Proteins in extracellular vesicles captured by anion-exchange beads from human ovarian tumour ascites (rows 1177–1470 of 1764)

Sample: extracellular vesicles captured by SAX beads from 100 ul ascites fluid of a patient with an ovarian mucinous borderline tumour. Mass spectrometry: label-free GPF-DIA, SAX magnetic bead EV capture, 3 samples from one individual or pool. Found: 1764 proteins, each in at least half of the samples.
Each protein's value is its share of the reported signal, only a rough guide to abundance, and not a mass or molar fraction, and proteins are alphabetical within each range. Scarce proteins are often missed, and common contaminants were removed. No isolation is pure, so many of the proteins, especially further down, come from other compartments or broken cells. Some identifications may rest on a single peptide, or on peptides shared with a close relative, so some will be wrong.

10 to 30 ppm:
• AAMP, Angio-associated migratory cell protein [Q13685] [known location: cell membrane and cytoplasm]
• ACIN1, Apoptotic chromatin condensation inducer in the nucleus [Q9UKV3] [known location: nucleus and nucleoplasm]
• ACLY, ATP-citrate synthase [P53396] [known location: cytoplasm and cytosol]
• ADD1, Alpha-adducin [P35611] [known location: cytoplasm and cytoskeleton]
• ADIPOQ, Adiponectin [Q15848] [known location: secreted]
• AIDA, Axin interactor, dorsalization-associated protein [Q96BJ3]
• AKAP13, A-kinase anchor protein 13 [Q12802] [known location: cytoplasm and cytosol]
• ALDH9A1, 4-trimethylaminobutyraldehyde dehydrogenase [P49189] [known location: cytoplasm and cytosol]
• AMPD2, AMP deaminase 2 [Q01433]
• ANGPTL3, Angiopoietin-related protein 3 [Q9Y5C1] [known location: secreted and cell projection]
• ANKRD44, Serine/threonine-protein phosphatase 6 regulatory ankyrin repeat subunit B [Q8N8A2]
• AP1B1, AP-1 complex subunit beta-1 [Q10567] [known location: Golgi and cytoplasmic vesicle]
• AP3S1, AP-3 complex subunit sigma-1 [Q92572] [known location: Golgi and cytoplasmic vesicle membrane]
• ARAP1, Arf-GAP with Rho-GAP domain, ANK repeat and PH domain-containing protein 1 [Q96P48] [known location: cytoplasm and Golgi]
• ARHGAP18, Rho GTPase-activating protein 18 [Q8N392] [known location: cytoplasm]
• ARPIN, Arpin [Q7Z6K5] [known location: cell projection and lamellipodium]
• ARRB1, Beta-arrestin-1 [P49407] [known location: cytoplasm and nucleus]
• ASS1, Argininosuccinate synthase [P00966] [known location: cytoplasm and cytosol]
• ATP6AP1, V-type proton ATPase subunit S1 [Q15904] [known location: endoplasmic reticulum and cytoplasmic vesicle]
• ATP6V1A, V-type proton ATPase catalytic subunit A [P38606] [known location: cytoplasm and cytosol]
• B3GNT2, N-acetyllactosaminide beta-1,3-N-acetylglucosaminyltransferase 2 [Q9NY97] [known location: Golgi]
• BABAM2, BRISC and BRCA1-A complex member 2 [Q9NXR7] [known location: cytoplasm and nucleus]
• BCLAF1, Bcl-2-associated transcription factor 1 [Q9NYF8] [known location: cytoplasm and nucleus]
• BMP2K, BMP-2-inducible protein kinase [Q9NSY1] [known location: nucleus]
• CAD, Multifunctional protein CAD [P27708] [known location: cytoplasm and nucleus]
• CAMP, Cathelicidin antimicrobial peptide [P49913] [known location: secreted and vesicle]
• CAST, Calpastatin [P20810]
• CBLN1, Cerebellin-1 [P23435] [known location: secreted and postsynaptic cell membrane]
• CBX3, Chromobox protein homolog 3 [Q13185] [known location: nucleus]
• CCAR1, Cell division cycle and apoptosis regulator protein 1 [Q8IX12] [known location: cytoplasm and perinuclear region]
• CD74, HLA class II histocompatibility antigen gamma chain [P04233] [known location: cell membrane and endoplasmic reticulum]
• CD82, CD82 antigen [P27701] [known location: cell membrane and cytoplasmic vesicle]
• CDC16, Cell division cycle protein 16 homolog [Q13042] [known location: cytoplasm and cytoskeleton]
• CNDP2, Cytosolic non-specific dipeptidase [Q96KP4] [known location: cytoplasm]
• COL1A2, Collagen alpha-2(I) chain [P08123] [known location: secreted and extracellular space]
• COLEC10, Collectin-10 [Q9Y6Z7] [known location: secreted and Golgi]
• COLEC11, Collectin-11 [Q9BWP8] [known location: secreted]
• COPS8, COP9 signalosome complex subunit 8 [Q99627] [known location: cytoplasm and nucleus]
• CSNK2A1/CSNK2A3, Casein kinase II subunit alpha [P68400] [known location: nucleus]
• CSNK2A2, Casein kinase II subunit alpha' [P19784] [known location: nucleus and cytoplasm]
• CTSC, Dipeptidyl peptidase 1 [P53634] [known location: lysosome]
• CTSZ, Cathepsin Z [Q9UBR2] [known location: lysosome]
• CUL3, Cullin-3 [Q13618] [known location: nucleus and Golgi]
• CYBB, NADPH oxidase 2 [P04839] [known location: cell membrane]
• CYBRD1, Plasma membrane ascorbate-dependent reductase CYBRD1 [Q53TN4] [known location: cell membrane and apical cell membrane]
• DBN1, Drebrin [Q16643] [known location: cytoplasm and cell projection]
• DCTN3, Dynactin subunit 3 [O75935] [known location: cytoplasm and cytoskeleton]
• DDX42, ATP-dependent RNA helicase DDX42 [Q86XP3] [known location: cytoplasm and nucleus]
• DES, Desmin [P17661] [known location: cytoplasm and myofibril]
• DHX15, ATP-dependent RNA helicase DHX15 [O43143] [known location: nucleus and nucleolus]
• DHX9, ATP-dependent RNA helicase A [Q08211] [known location: nucleus and nucleoplasm]
• DICER1, Endoribonuclease Dicer [Q9UPY3] [known location: cytoplasm and perinuclear region]
• DNM1L, Dynamin-1-like protein [O00429] [known location: cytoplasm and cytosol]
• DPYD, Dihydropyrimidine dehydrogenase [NADP(+)] [Q12882] [known location: cytoplasm]
• DR1, Protein Dr1 [Q01658] [known location: nucleus]
• DYNC1I2, Cytoplasmic dynein 1 intermediate chain 2 [Q13409] [known location: cytoplasm and cytoskeleton]
• EDIL3, EGF-like repeat and discoidin I-like domain-containing protein 3 [O43854] [known location: secreted]
• EIF2B5, Translation initiation factor eIF2B subunit epsilon [Q13144] [known location: cytoplasm and cytosol]
• EIF3M, Eukaryotic translation initiation factor 3 subunit M [Q7L2H7] [known location: cytoplasm]
• EIF6, Eukaryotic translation initiation factor 6 [P56537] [known location: cytoplasm and nucleus]
• ELP1, Elongator complex protein 1 [O95163] [known location: cytoplasm and nucleus]
• ELP3, Elongator complex protein 3 [Q9H9T3] [known location: cytoplasm and nucleus]
• EMB, Embigin [Q6PCB8] [known location: cell membrane and synapse]
• EML3, Echinoderm microtubule-associated protein-like 3 [Q32P44] [known location: cytoplasm and cytoskeleton]
• EPRS1, Bifunctional glutamate/proline--tRNA ligase [P07814] [known location: cytoplasm and cytosol]
• ESM1, Endothelial cell-specific molecule 1 [Q9NQ30] [known location: secreted]
• FAM114A1, Protein NOXP20 [Q8IWE2] [known location: cytoplasm]
• FASN, Fatty acid synthase [P49327] [known location: cytoplasm and melanosome]
• FAT1, Protocadherin Fat 1 [Q14517] [known location: cell membrane and nucleus]
• FDPS, Farnesyl pyrophosphate synthase [P14324] [known location: cytoplasm]
• FKBP15, FK506-binding protein 15 [Q5T1M5] [known location: cytoplasm and cell projection]
• FKBP1A, Peptidyl-prolyl cis-trans isomerase FKBP1A [P62942] [known location: cytoplasm and cytosol]
• FNBP1, Formin-binding protein 1 [Q96RU3] [known location: cytoplasm and cytoskeleton]
• FUCA1, Tissue alpha-L-fucosidase [P04066] [known location: lysosome]
• GAL3ST4, Galactose-3-O-sulfotransferase 4 [Q96RP7] [known location: Golgi]
• GALNT2, Polypeptide N-acetylgalactosaminyltransferase 2 [Q10471] [known location: Golgi and secreted]
• GIT1, ARF GTPase-activating protein GIT1 [Q9Y2X7] [known location: cytoplasm and synapse]
• GIT2, ARF GTPase-activating protein GIT2 [Q14161]
• GLOD4, Glyoxalase domain-containing protein 4 [Q9HC38] [known location: mitochondrion]
• GLRX3, Glutaredoxin-3 [O76003] [known location: cytoplasm and cytosol]
• GMPPA, Mannose-1-phosphate guanylyltransferase regulatory subunit alpha [Q96IJ6] [known location: cytoplasm]
• GNA13, Guanine nucleotide-binding protein subunit alpha-13 [Q14344] [known location: cell membrane and melanosome]
• GNAI1, Guanine nucleotide-binding protein G(i) subunit alpha-1 [P63096] [known location: nucleus and cytoplasm]
• GNAQ, Guanine nucleotide-binding protein G(q) subunit alpha [P50148] [known location: cell membrane and Golgi]
• GNG12, Guanine nucleotide-binding protein G(I)/G(S)/G(O) subunit gamma-12 [Q9UBI6] [known location: cell membrane]
• GNPTG, N-acetylglucosamine-1-phosphotransferase subunit gamma [Q9UJJ9] [known location: secreted and Golgi]
• GOLM2, Protein GOLM2 [Q6P4E1] [known location: membrane]
• GRWD1, Glutamate-rich WD repeat-containing protein 1 [Q9BQ67] [known location: nucleus and nucleolus]
• GSS, Glutathione synthetase [P48637]
• GTF2F2, General transcription factor IIF subunit 2 [P13984] [known location: nucleus]
• HECTD1, E3 ubiquitin-protein ligase HECTD1 [Q9ULT8]
• HPR, Haptoglobin-related protein [P00739] [known location: secreted]
• HSPD1, 60 kDa heat shock protein, mitochondrial [P10809] [known location: mitochondrion]
• HTRA3, Serine protease HTRA3 [P83110] [known location: secreted]
• IGFBP2, Insulin-like growth factor-binding protein 2 [P18065] [known location: secreted]
• IGFBP6, Insulin-like growth factor-binding protein 6 [P24592] [known location: secreted]
• IGHD, Immunoglobulin heavy constant delta [P01880] [known location: secreted and cell membrane]
• IGHV1-2, Immunoglobulin heavy variable 1-2 [P23083] [known location: secreted and cell membrane]
• IGHV1-45, Immunoglobulin heavy variable 1-45 [A0A0A0MS14] [known location: secreted and cell membrane]
• IGHV3-72, Immunoglobulin heavy variable 3-72 [A0A0B4J1Y9] [known location: secreted and cell membrane]
• IGKV1-16, Immunoglobulin kappa variable 1-16 [P04430] [known location: secreted and cell membrane]
• IGLV2-23, Immunoglobulin lambda variable 2-23 [P01705] [known location: secreted and cell membrane]
• IGLV2-8, Immunoglobulin lambda variable 2-8 [P01709] [known location: secreted and cell membrane]
• IGLV5-45, Immunoglobulin lambda variable 5-45 [A0A087WSX0] [known location: secreted and cell membrane]
• IGSF10, Immunoglobulin superfamily member 10 [Q6WRI0] [known location: secreted]
• IKZF2, Zinc finger protein Helios [Q9UKS7] [known location: nucleus]
• ILK, Scaffold protein ILK [Q13418] [known location: cell junction and focal adhesion]
• INF2, Inverted formin-2 [Q27J81] [known location: cytoplasm and perinuclear region]
• INHBE, Inhibin beta E chain [P58166] [known location: secreted]
• IPO4, Importin-4 [Q8TEX9] [known location: cytoplasm and nucleus]
• IPO8, Importin-8 [O15397] [known location: cytoplasm and nucleus]
• KCTD12, BTB/POZ domain-containing protein KCTD12 [Q96CX2] [known location: presynaptic cell membrane and postsynaptic cell membrane]
• KPNA6, Importin subunit alpha-7 [O60684]
• LAMP1, Lysosome-associated membrane glycoprotein 1 [P11279] [known location: lysosome and endosome membrane]
• LIMA1, LIM domain and actin-binding protein 1 [Q9UHB6] [known location: cytoplasm and cell junction]
• LRRC57, Leucine-rich repeat-containing protein 57 [Q8N9N7] [known location: membrane]
• LUC7L2, Putative RNA-binding protein Luc7-like 2 [Q9Y383] [known location: nucleus and nucleoplasm]
• LYPLA1, Acyl-protein thioesterase 1 [O75608] [known location: cytoplasm and cell membrane]
• MAP4, Microtubule-associated protein 4 [P27816] [known location: cytoplasm and cytoskeleton]
• MAP4K4, Mitogen-activated protein kinase kinase kinase kinase 4 [O95819] [known location: cytoplasm]
• MAPK3, Mitogen-activated protein kinase 3 [P27361] [known location: cytoplasm and nucleus]
• MARCKSL1, MARCKS-related protein [P49006] [known location: cytoplasm and cytoskeleton]
• MELTF, Melanotransferrin [P08582] [known location: cell membrane]
• MFAP2, Microfibrillar-associated protein 2 [P55001] [known location: secreted and extracellular space]
• MMP14, Matrix metalloproteinase-14 [P50281] [known location: cell membrane and melanosome]
• MYO1D, Unconventional myosin-Id [O94832] [known location: cytoplasm and perikaryon]
• NDRG2, Protein NDRG2 [Q9UN36] [known location: cytoplasm and perinuclear region]
• NOL3, Nucleolar protein 3 [O60936] [known location: nucleus and nucleolus]
• NPTXR, Neuronal pentraxin receptor [O95502] [known location: membrane]
• NRCAM, Neuronal cell adhesion molecule [Q92823] [known location: cell membrane and cell projection]
• NSUN2, RNA cytosine C(5)-methyltransferase NSUN2 [Q08J23] [known location: nucleus and nucleolus]
• NUCB2, Nucleobindin-2 [P80303] [known location: Golgi and membrane]
• NUDC, Nuclear migration protein nudC [Q9Y266] [known location: cytoplasm and cytoskeleton]
• NUDT5, ADP-sugar pyrophosphatase [Q9UKK9] [known location: nucleus]
• OLFML1, Olfactomedin-like protein 1 [Q6UWY5] [known location: secreted]
• P3H1, Prolyl 3-hydroxylase 1 [Q32P28] [known location: endoplasmic reticulum and secreted]
• PACSIN2, Protein kinase C and casein kinase substrate in neurons protein 2 [Q9UNF0] [known location: cytoplasm and cytoskeleton]
• PAEP, Glycodelin [P09466] [known location: secreted]
• PANK4, 4'-phosphopantetheine phosphatase [Q9NVE7] [known location: cytoplasm]
• PCYT1A, Choline-phosphate cytidylyltransferase A [P49585] [known location: cytoplasm and cytosol]
• PDCD11, Protein RRP5 homolog [Q14690] [known location: nucleus and nucleolus]
• PDCD4, Programmed cell death protein 4 [Q53EL6] [known location: nucleus and cytoplasm]
• PFKP, ATP-dependent 6-phosphofructokinase, platelet type [Q01813] [known location: cytoplasm]
• PFN2, Profilin-2 [P35080] [known location: cytoplasm and cytoskeleton]
• PGAM1, Phosphoglycerate mutase 1 [P18669]
• PIK3AP1, Phosphoinositide 3-kinase adapter protein 1 [Q6ZUJ8] [known location: cytoplasm and cell membrane]
• PIP4K2A, Phosphatidylinositol 5-phosphate 4-kinase type-2 alpha [P48426] [known location: cell membrane and nucleus]
• PLEKHO2, Pleckstrin homology domain-containing family O member 2 [Q8TD55]
• PLIN1, Perilipin-1 [O60240] [known location: endoplasmic reticulum and lipid droplet]
• PLOD2, Procollagen-lysine,2-oxoglutarate 5-dioxygenase 2 [O00469] [known location: rough endoplasmic reticulum membrane]
• PPA1, Inorganic pyrophosphatase [Q15181] [known location: cytoplasm]
• PPIC, Peptidyl-prolyl cis-trans isomerase C [P45877] [known location: cytoplasm]
• PPM1F, Protein phosphatase 1F [P49593]
• PPP1R9B, Neurabin-2 [Q96SB3] [known location: cytoplasm and cytoskeleton]
• PPP2R2A, Serine/threonine-protein phosphatase 2A 55 kDa regulatory subunit B alpha isoform [P63151]
• PPP3CA, Protein phosphatase 3 catalytic subunit alpha [Q08209] [known location: cytoplasm and cell membrane]
• PPP4R1, Serine/threonine-protein phosphatase 4 regulatory subunit 1 [Q8TF05]
• PPP4R3A, Serine/threonine-protein phosphatase 4 regulatory subunit 3A [Q6IN85] [known location: cytoplasm and cytoskeleton]
• PPP6R1, Serine/threonine-protein phosphatase 6 regulatory subunit 1 [Q9UPN7] [known location: cytoplasm]
• PRB1, Basic salivary proline-rich protein 1 [P04280] [known location: secreted]
• PSMD12, 26S proteasome non-ATPase regulatory subunit 12 [O00232]
• PTGIS, Prostacyclin synthase [Q16647] [known location: endoplasmic reticulum]
• PTMA, Prothymosin alpha [P06454] [known location: nucleus]
• PURA, Transcriptional activator protein Pur-alpha [Q00577] [known location: nucleus]
• QARS1, Glutamine--tRNA ligase [P47897] [known location: cytoplasm and cytosol]
• RAB3GAP1, Rab3 GTPase-activating protein catalytic subunit [Q15042] [known location: cytoplasm and endoplasmic reticulum]
• RAB8B, Ras-related protein Rab-8B [Q92930] [known location: cell membrane and cytoplasmic vesicle]
• RAC1, Ras-related C3 botulinum toxin substrate 1 [P63000] [known location: cell membrane and melanosome]
• RCC2, Protein RCC2 [Q9P258] [known location: nucleus and nucleolus]
• RDX, Radixin [P35241] [known location: cell membrane and cytoplasm]
• RETN, Resistin [Q9HD89] [known location: secreted]
• RHEB, GTP-binding protein Rheb [Q15382] [known location: endomembrane system and lysosome]
• RNF213, E3 ubiquitin-protein ligase RNF213 [Q63HN8] [known location: cytoplasm and cytosol]
• ROR1, Inactive tyrosine-protein kinase transmembrane receptor ROR1 [Q01973] [known location: membrane and cell projection]
• RPL11, Large ribosomal subunit protein uL5 [P62913] [known location: nucleus and nucleolus]
• RPL23A, Large ribosomal subunit protein uL23 [P62750] [known location: cytoplasm and nucleus]
• RPS17, Small ribosomal subunit protein eS17 [P08708] [known location: cytoplasm and nucleus]
• RPS19, Small ribosomal subunit protein eS19 [P39019] [known location: cytoplasm and nucleus]
• RRAS2, Ras-related protein R-Ras2 [P62070] [known location: cell membrane and Golgi]
• RTN4RL2, Reticulon-4 receptor-like 2 [Q86UN3] [known location: cell membrane and membrane raft]
• S100A12, Protein S100-A12 [P80511] [known location: secreted and cytoplasm]
• SAE1, SUMO-activating enzyme subunit 1 [Q9UBE0] [known location: nucleus]
• SBDS, Ribosome maturation protein SBDS [Q9Y3A5] [known location: cytoplasm and nucleus]
• SCYL1, N-terminal kinase-like protein [Q96KG9] [known location: cytoplasm and cytoskeleton]
• SEMA4B, Semaphorin-4B [Q9NPR2] [known location: membrane]
• SEPTIN10, Septin-10 [Q9P0V9] [known location: cytoplasm and cytoskeleton]
• SEPTIN11, Septin-11 [Q9NVA2] [known location: cytoplasm and cytoskeleton]
• SFRP1, Secreted frizzled-related protein 1 [Q8N474] [known location: secreted]
• SH3BP4, SH3 domain-binding protein 4 [Q9P0V3] [known location: membrane and clathrin-coated pit]
• SIL1, Nucleotide exchange factor SIL1 [Q9H173] [known location: endoplasmic reticulum]
• SIRPA, Tyrosine-protein phosphatase non-receptor type substrate 1 [P78324] [known location: membrane]
• SMPD3, Sphingomyelin phosphodiesterase 3 [Q9NY59] [known location: Golgi and cell membrane]
• SMYD5, Protein-lysine N-trimethyltransferase SMYD5 [Q6GMV2] [known location: cytoplasm]
• SNX18, Sorting nexin-18 [Q96RF0] [known location: endomembrane system and endosome membrane]
• SNX29, Sorting nexin-29 [Q8TEQ0]
• SNX5, Sorting nexin-5 [Q9Y5X3] [known location: endosome and early endosome]
• SOD1, Superoxide dismutase [Cu-Zn] [P00441] [known location: cytoplasm and nucleus]
• SPOCK2, Testican-2 [Q92563] [known location: secreted and extracellular space]
• SPON2, Spondin-2 [Q9BUD6] [known location: secreted and extracellular space]
• SPR, Sepiapterin reductase [P35270] [known location: cytoplasm]
• SRL, Sarcalumenin [Q86TD4] [known location: sarcoplasmic reticulum lumen and sarcoplasmic reticulum membrane]
• SRRT, Serrate RNA effector molecule homolog [Q9BXP5] [known location: nucleus and nucleoplasm]
• ST3GAL6, Type 2 lactosamine alpha-2,3-sialyltransferase [Q9Y274] [known location: Golgi]
• ST8SIA4, CMP-N-acetylneuraminate-poly-alpha-2,8-sialyltransferase [Q92187] [known location: Golgi and secreted]
• STK4, Serine/threonine-protein kinase 4 [Q13043] [known location: cytoplasm and nucleus]
• STRAP, Serine-threonine kinase receptor-associated protein [Q9Y3F4] [known location: cytoplasm and nucleus]
• STRN, Striatin [O43815] [known location: cytoplasm and membrane]
• SUCO, SUN domain-containing ossification factor [Q9UBS9] [known location: rough endoplasmic reticulum membrane]
• SULF1, Extracellular sulfatase Sulf-1 [Q8IWU6] [known location: endoplasmic reticulum and Golgi]
• SUMO3/SUMO2/SUMO4, Small ubiquitin-related modifier 3 [P55854] [known location: cytoplasm and nucleus]
• TARDBP, TAR DNA-binding protein 43 [Q13148] [known location: nucleus and cytoplasm]
• TBCB, Tubulin-folding cofactor B [Q99426] [known location: cytoplasm and cytoskeleton]
• TCEAL3, Transcription elongation factor A protein-like 3 [Q969E4] [known location: nucleus]
• TCOF1, Treacle protein [Q13428] [known location: nucleus and nucleolus]
• TLR9, Toll-like receptor 9 [Q9NR96] [known location: endoplasmic reticulum and early endosome membrane]
• TMED10, Transmembrane emp24 domain-containing protein 10 [P49755] [known location: endoplasmic reticulum and Golgi]
• TMX1, Thioredoxin-related transmembrane protein 1 [Q9H3N1] [known location: endoplasmic reticulum and mitochondrion]
• TNFSF13, Tumor necrosis factor ligand superfamily member 13 [O75888] [known location: secreted]
• TNKS1BP1, 182 kDa tankyrase-1-binding protein [Q9C0C2] [known location: nucleus and cytoplasm]
• TXNDC15, Thioredoxin domain-containing protein 15 [Q96J42] [known location: cell projection and cilium membrane]
• TXNDC5, Thioredoxin domain-containing protein 5 [Q8NBS9] [known location: endoplasmic reticulum]
• UBA2, SUMO-activating enzyme subunit 2 [Q9UBT2] [known location: cytoplasm and nucleus]
• UBE2O, (E3-independent) E2 ubiquitin-conjugating enzyme [Q9C0C9] [known location: cytoplasm and nucleus]
• UBE2Z, Ubiquitin-conjugating enzyme E2 Z [Q9H832] [known location: cytoplasm and nucleus]
• VPS16, Vacuolar protein sorting-associated protein 16 homolog [Q9H269] [known location: late endosome membrane and lysosome]
• VPS18, Vacuolar protein sorting-associated protein 18 homolog [Q9P253] [known location: late endosome membrane and lysosome]
• VPS41, Vacuolar protein sorting-associated protein 41 homolog [P49754] [known location: endosome membrane and late endosome membrane]
• WASL, Actin nucleation-promoting factor WASL [O00401] [known location: cytoplasm and cytoskeleton]
• WDR77, Methylosome protein WDR77 [Q9BQA1] [known location: nucleus and cytoplasm]
• WDR91, WD repeat-containing protein 91 [A4D1P6] [known location: early endosome membrane and late endosome membrane]
• YBX3, Y-box-binding protein 3 [P16989] [known location: cytoplasm and nucleus]

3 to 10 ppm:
• ACTN1, Alpha-actinin-1 [P12814] [known location: cytoplasm and cytoskeleton]
• ADRM1, Proteasomal ubiquitin receptor ADRM1 [Q16186] [known location: cytoplasm and nucleus]
• AKT2, RAC-beta serine/threonine-protein kinase [P31751] [known location: cytoplasm and nucleus]
• ARHGAP30, Rho GTPase-activating protein 30 [Q7Z6I6] [known location: cytoplasmic vesicle]
• ARPC1B, Actin-related protein 2/3 complex subunit 1B [O15143] [known location: cytoplasm and cytoskeleton]
• ATIC, Bifunctional purine biosynthesis protein ATIC [P31939] [known location: cytoplasm and cytosol]
• ATL3, Atlastin-3 [Q6DD88] [known location: endoplasmic reticulum]
• BCR, Breakpoint cluster region protein [P11274] [known location: postsynaptic density and cell projection]
• BST1, ADP-ribosyl cyclase/cyclic ADP-ribose hydrolase 2 [Q10588] [known location: cell membrane]
• BZW2, eIF5-mimic protein 1 [Q9Y6E2] [known location: cytoplasm]
• CC2D1B, Coiled-coil and C2 domain-containing protein 1B [Q5T0F9] [known location: nucleus]
• CCDC9, Coiled-coil domain-containing protein 9 [Q9Y3X0]
• CDH5, Cadherin-5 [P33151] [known location: cell junction and adherens junction]
• CHI3L1, Chitinase-3-like protein 1 [P36222] [known location: secreted and extracellular space]
• CLIP1, CAP-Gly domain-containing linker protein 1 [P30622] [known location: cytoplasm and cytoskeleton]
• COL16A1, Collagen alpha-1(XVI) chain [Q07092] [known location: secreted and extracellular space]
• CPA4, Carboxypeptidase A4 [Q9UI42] [known location: secreted]
• CSRP1, Cysteine and glycine-rich protein 1 [P21291] [known location: nucleus]
• DOCK11, Dedicator of cytokinesis protein 11 [Q5JSL3]
• EIF2B1, Translation initiation factor eIF2B subunit alpha [Q14232] [known location: cytoplasm and cytosol]
• FLRT3, Leucine-rich repeat transmembrane protein FLRT3 [Q9NZU0] [known location: cell membrane and presynaptic cell membrane]
• FMNL1, Formin-like protein 1 [O95466] [known location: cytoplasm and cell membrane]
• FRAS1, Extracellular matrix organizing protein FRAS1 [Q86XX4] [known location: cell membrane]
• FUCA2, Plasma alpha-L-fucosidase [Q9BTY2] [known location: secreted]
• FYB1, FYN-binding protein 1 [O15117] [known location: cytoplasm and nucleus]
• GORASP2, Golgi reassembly-stacking protein 2 [Q9H8Y8] [known location: Golgi and endoplasmic reticulum]
• HCK, Tyrosine-protein kinase HCK [P08631] [known location: lysosome and membrane]
• HS1BP3, HCLS1-binding protein 3 [Q53T59]
• IGHV2-70, Immunoglobulin heavy variable 2-70 [P01814] [known location: secreted and cell membrane]
• IGLV9-49, Immunoglobulin lambda variable 9-49 [A0A0B4J1Y8] [known location: secreted and cell membrane]
• IGSF8, Immunoglobulin superfamily member 8 [Q969P0] [known location: cell membrane]
• IL1RAP, Interleukin-1 receptor accessory protein [Q9NPH3] [known location: cell membrane and secreted]
• ITGAM, Integrin alpha-M [P11215] [known location: cell membrane and membrane raft]
• ITGB3, Integrin beta-3 [P05106] [known location: cell membrane and cell projection]
• KIF5B, Kinesin-1 heavy chain [P33176] [known location: cytoplasm and cytoskeleton]
• LSM6, U6 snRNA-associated Sm-like protein LSm6 [P62312] [known location: cytoplasm and nucleus]
• MMS19, MMS19 nucleotide excision repair protein homolog [Q96T76] [known location: nucleus and cytoplasm]
• MXRA8, Matrix remodeling-associated protein 8 [Q9BRK3] [known location: cell membrane and cell junction]
• NFKB2, Nuclear factor NF-kappa-B p100 subunit [Q00653] [known location: nucleus and cytoplasm]
• NOP56, Nucleolar protein 56 [O00567] [known location: nucleus and nucleolus]
• NSF, Vesicle-fusing ATPase [P46459] [known location: cytoplasm]
• NSFL1C, NSFL1 cofactor p47 [Q9UNZ2] [known location: nucleus and Golgi]
• PARVA, Alpha-parvin [Q9NVD7] [known location: cell junction and focal adhesion]
• PIK3IP1, Phosphoinositide-3-kinase-interacting protein 1 [Q96FE7] [known location: cell membrane]
• PKHD1L1, Fibrocystin-L [Q86WI1] [known location: membrane and cell projection]
• PLEKHF2, Pleckstrin homology domain-containing family F member 2 [Q9H8W4] [known location: early endosome membrane and endoplasmic reticulum]
• POLR2A, DNA-directed RNA polymerase II subunit RPB1 [P24928] [known location: nucleus and cytoplasm]
• PRDX5, Peroxiredoxin-5, mitochondrial [P30044] [known location: mitochondrion and cytoplasm]
• PRH1, Salivary acidic proline-rich phosphoprotein 1/2 [P02810] [known location: secreted]
• PSMD4, 26S proteasome non-ATPase regulatory subunit 4 [P55036]
• RAB5B, Ras-related protein Rab-5B [P61020] [known location: cell membrane and early endosome membrane]
• RCSD1, CapZ-interacting protein [Q6JBY9]
• RMDN3, Regulator of microtubule dynamics protein 3 [Q96TC7] [known location: mitochondrion and cytoplasm]
• RSU1, Ras suppressor protein 1 [Q15404]
• SF3B1, Splicing factor 3B subunit 1 [O75533] [known location: nucleus]
• SIGLEC1, Sialoadhesin [Q9BZZ2] [known location: cell membrane and secreted]
• SPAG9, C-Jun-amino-terminal kinase-interacting protein 4 [O60271] [known location: cytoplasm and perinuclear region]
• SRPK2, SRSF protein kinase 2 [P78362] [known location: cytoplasm and nucleus]
• STAU1, Double-stranded RNA-binding protein Staufen homolog 1 [O95793] [known location: cytoplasm and rough endoplasmic reticulum]
• TJP1, Tight junction protein 1 [Q07157] [known location: cell membrane and cell junction]
• TRIOBP, TRIO and F-actin-binding protein [Q9H2D6] [known location: nucleus and cytoplasm]
• UBE2M, NEDD8-conjugating enzyme Ubc12 [P61081]
• ZYX, Zyxin [Q15942] [known location: cytoplasm and cytoskeleton]